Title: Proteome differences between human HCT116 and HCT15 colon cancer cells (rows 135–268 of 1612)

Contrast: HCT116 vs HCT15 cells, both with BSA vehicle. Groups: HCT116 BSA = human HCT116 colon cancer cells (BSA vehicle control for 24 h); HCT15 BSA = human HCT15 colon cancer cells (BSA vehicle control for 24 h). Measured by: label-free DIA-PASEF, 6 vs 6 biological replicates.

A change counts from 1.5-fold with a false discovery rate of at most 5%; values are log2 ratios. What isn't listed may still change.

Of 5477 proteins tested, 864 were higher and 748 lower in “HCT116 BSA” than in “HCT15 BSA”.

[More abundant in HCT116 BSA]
gene_name	name	log2_ratio	same_direction_in	q
DBN1	Drebrin	+2.5	6/6	9e-08
EML2	Echinoderm microtubule-associated protein-like 2	+2.3	6/6	9e-10
PDP1	[Pyruvate dehydrogenase [acetyl-transferring]]-phosphatase 1, mitochondrial	+2.3	6/6	3e-09
SARS2	Serine--tRNA ligase, mitochondrial	+2.3	6/6	3e-07
SH3KBP1	SH3 domain-containing kinase-binding protein 1	+2.3	6/6	1e-08
DGLUCY	D-glutamate cyclase, mitochondrial	+2.2	6/6	4e-07
RMDN1	Regulator of microtubule dynamics protein 1	+2.2	6/6	2e-10
PTMS	Parathymosin	+2.2	6/6	6e-09
SQOR	Sulfide:quinone oxidoreductase, mitochondrial	+2.2	6/6	1e-09
PPP3R1	Calcineurin subunit B type 1	+2.2	6/6	7e-08
SPRY4	Protein sprouty homolog 4	+2.2	6/6	9e-06
PLPP2	Phospholipid phosphatase 2	+2.2	3/3	7e-06
GDF15	Growth/differentiation factor 15	+2.1	6/6	0.0002
USP11	Ubiquitin carboxyl-terminal hydrolase 11	+2.1	6/6	1e-10
PALLD	Palladin	+2.1	6/6	4e-09
PPP3CA	Protein phosphatase 3 catalytic subunit alpha	+2.1	6/6	8e-10
PFN2	Profilin-2	+2.1	6/6	6e-08
HPCAL1	Hippocalcin-like protein 1	+2.1	6/6	5e-10
EML3	Echinoderm microtubule-associated protein-like 3	+2.0	6/6	2e-05
COL6A1	Collagen alpha-1(VI) chain	+2.0	6/6	0.0002
CTNNA1	Catenin alpha-1	+2.0	6/6	7e-05
CPT1A	Carnitine O-palmitoyltransferase 1, liver isoform	+2.0	6/6	9e-09
FKBP10	Peptidyl-prolyl cis-trans isomerase FKBP10	+1.9	6/6	5e-10
FBXO2	F-box only protein 2	+1.9	6/6	2e-08
IMPA1	Inositol monophosphatase 1	+1.9	6/6	6e-10
FDXR	NADPH:adrenodoxin oxidoreductase, mitochondrial	+1.9	6/6	2e-09
H2AZ2	Histone H2A.V	+1.9	6/6	0.003
HARS2	Histidine--tRNA ligase, mitochondrial	+1.9	6/6	2e-08
SLC7A11	Cystine/glutamate transporter	+1.8	3/3	0.0007
DNAJB4	DnaJ homolog subfamily B member 4	+1.8	6/6	1e-08
NCS1	Neuronal calcium sensor 1	+1.8	6/6	1e-05
NXN	Nucleoredoxin	+1.8	6/6	2e-08
FSCN1	Fascin	+1.8	6/6	2e-09
MTUS1	Microtubule-associated tumor suppressor 1	+1.8	6/6	0.0007
LHPP	Phospholysine phosphohistidine inorganic pyrophosphate phosphatase	+1.8	6/6	6e-07
PLD2	Phospholipase D2	+1.8	5/5	5e-06
GPAT3	Glycerol-3-phosphate acyltransferase 3	+1.8	6/6	1e-07
ALCAM	CD166 antigen	+1.7	6/6	5e-10
TRIOBP	TRIO and F-actin-binding protein	+1.7	6/6	4e-07
LRWD1	Leucine-rich repeat and WD repeat-containing protein 1	+1.7	6/6	4e-07

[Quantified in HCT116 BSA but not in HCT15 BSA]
symbol	description	replicates_detected
DHRS4	Dehydrogenase/reductase SDR family member 4	6/6
CARMIL2	Capping protein, Arp2/3 and myosin-I linker protein 2	6/6
FER	Tyrosine-protein kinase Fer	6/6
DPYSL5	Dihydropyrimidinase-related protein 5	6/6
CAVIN3	Caveolae-associated protein 3	6/6
SYNE2	Nesprin-2	5/6
ALKBH2	DNA oxidative demethylase ALKBH2	6/6
SYNGR1	Synaptogyrin-1	6/6
ANO1	Anoctamin-1	6/6
MAP7D3	MAP7 domain-containing protein 3	6/6
POLG	DNA polymerase subunit gamma-1	6/6
EEF1AKMT4	EEF1A lysine methyltransferase 4	6/6
RTN4RL2	Reticulon-4 receptor-like 2	6/6
RAB3D	Ras-related protein Rab-3D	6/6
ZNF512	Zinc finger protein 512	6/6
SLC27A6	Long-chain fatty acid transport protein 6	6/6
ADA	Adenosine deaminase	6/6
MRI1	Methylthioribose-1-phosphate isomerase	6/6
SLC43A3	Equilibrative nucleobase transporter 1	6/6
MSLN	Mesothelin	6/6
VCAN	Versican core protein	6/6
MLPH	Melanophilin	6/6
GDPD1	Lysophospholipase D GDPD1	6/6
COL6A2	Collagen alpha-2(VI) chain	5/6
CPA4	Carboxypeptidase A4	6/6
MAP2	Microtubule-associated protein 2	6/6
DIPK2A	Divergent protein kinase domain 2A	6/6
DGKA	Diacylglycerol kinase alpha	6/6
CSPG4	Chondroitin sulfate proteoglycan 4	5/6
SEMA7A	Semaphorin-7A	6/6
NECTIN3	Nectin-3	5/6
CPNE8	Copine-8	6/6
CYP4F11	Cytochrome P450 4F11	6/6
DAB2IP	Disabled homolog 2-interacting protein	6/6
MELTF	Melanotransferrin	5/6
SLFN5	Schlafen family member 5	5/6
TNFAIP2	Tumor necrosis factor alpha-induced protein 2	6/6
FSD1	Fibronectin type III and SPRY domain-containing protein 1	6/6
PARVB	Beta-parvin	6/6

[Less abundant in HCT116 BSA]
gene_name	name	log2_ratio	same_direction_in	q
RIOX1	Ribosomal oxygenase 1	-1.9	4/4	4e-06
HDAC7	Histone deacetylase 7	-1.9	5/5	1e-05
RAB20	Ras-related protein Rab-20	-1.9	5/5	5e-09
FDFT1	Squalene synthase	-1.9	6/6	5e-08
MRE11	Double-strand break repair protein MRE11	-1.8	6/6	8e-11
LAMB1	Laminin subunit beta-1	-1.8	6/6	3e-07
PATL1	Protein PAT1 homolog 1	-1.8	6/6	3e-09
CLCC1	Chloride channel CLIC-like protein 1	-1.8	6/6	1e-07
BACC1	BPTF-associated chromatin complex component 1	-1.8	6/6	2e-09
IFITM3	Interferon-induced transmembrane protein 3	-1.8	6/6	4e-08
SH3BP4	SH3 domain-binding protein 4	-1.8	6/6	6e-07
KYAT3	Kynurenine--oxoglutarate transaminase 3	-1.8	6/6	1e-08
DPYSL2	Dihydropyrimidinase-related protein 2	-1.8	6/6	4e-08
GNPNAT1	Glucosamine 6-phosphate N-acetyltransferase	-1.8	6/6	4e-08
ALDH5A1	Succinate-semialdehyde dehydrogenase, mitochondrial	-1.8	6/6	2e-09
EMC3	ER membrane protein complex subunit 3	-1.7	6/6	3e-08
SLC27A3	Long-chain fatty acid transport protein 3	-1.7	5/5	8e-05
DTX3L	E3 ubiquitin-protein ligase DTX3L	-1.7	4/4	2e-06
GXYLT1	Glucoside xylosyltransferase 1	-1.7	4/4	8e-06
PMS1	PMS1 protein homolog 1	-1.7	4/4	3e-05
SLC27A2	Long-chain fatty acid transport protein 2	-1.7	6/6	2e-09
PARP14	Protein mono-ADP-ribosyltransferase PARP14	-1.7	6/6	4e-08
LCMT2	tRNA wybutosine-synthesizing protein 4	-1.7	6/6	4e-06
TESC	Calcineurin B homologous protein 3	-1.7	6/6	2e-08
SULT2B1	Sulfotransferase 2B1	-1.7	3/3	4e-05
USP47	Ubiquitin carboxyl-terminal hydrolase 47	-1.6	6/6	5e-10
DDX3Y	ATP-dependent RNA helicase DDX3Y	-1.6	3/3	8e-06
ARRB1	Beta-arrestin-1	-1.6	6/6	6e-08
CHLSN	Protein cholesin	-1.6	6/6	4e-07
APLP2	Amyloid beta precursor like protein 2	-1.6	6/6	2e-07
CDK13	Cyclin-dependent kinase 13	-1.6	6/6	3e-06
LYRM2	LYR motif-containing protein 2	-1.6	6/6	8e-06
TBC1D4	TBC1 domain family member 4	-1.6	6/6	4e-08
ERG28	Ergosterol biosynthetic protein 28 homolog	-1.6	6/6	4e-09
PKP2	Plakophilin-2	-1.6	6/6	1e-07
VPS13A	Intermembrane lipid transfer protein VPS13A	-1.6	4/4	0.0002
ARG2	Arginase-2, mitochondrial	-1.6	3/3	3e-05
RAD50	DNA repair protein RAD50	-1.6	6/6	2e-10
EIF4A2	Eukaryotic initiation factor 4A-II	-1.5	6/6	3e-08

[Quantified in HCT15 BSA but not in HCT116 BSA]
gene_name	name	replicates_detected
CLDN2	Claudin-2	6/6
TSPAN8	Tetraspanin-8	6/6
DHRS13	Dehydrogenase/reductase SDR family member 13	5/6
ICAM2	Intercellular adhesion molecule 2	5/6
MAN2A2	Alpha-mannosidase 2x	6/6
ZMYM2	Zinc finger MYM-type protein 2	6/6
GALC	Galactocerebrosidase	6/6
GAL3ST2	Galactose-3-O-sulfotransferase 2	6/6
TRIM15	E3 ubiquitin-protein ligase TRIM15	6/6
PLCB4	1-phosphatidylinositol 4,5-bisphosphate phosphodiesterase beta-4	5/6
LXN	Latexin	5/6
ATM	Serine-protein kinase ATM	5/6
SH3GL2	Endophilin-A1	6/6
SLC12A8	Solute carrier family 12 member 8	6/6
SPTB	Spectrin beta chain, erythrocytic	6/6
GSTT1	Glutathione S-transferase theta-1	6/6